**Cavia porcellus CNP – 2',3'-cyclic-nucleotide 3'-phosphodiesterase**

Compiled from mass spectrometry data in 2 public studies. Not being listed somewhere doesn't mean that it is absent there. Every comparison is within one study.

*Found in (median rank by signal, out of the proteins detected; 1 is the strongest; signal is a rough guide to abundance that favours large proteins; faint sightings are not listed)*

* cochlea — no. 48 of 1300 (1 study)
* sclera — no. 350 of 6100 (1 study)
* choroid — no. 700 of 6700 (1 study)
* retina — no. 1100 of 6600 (1 study)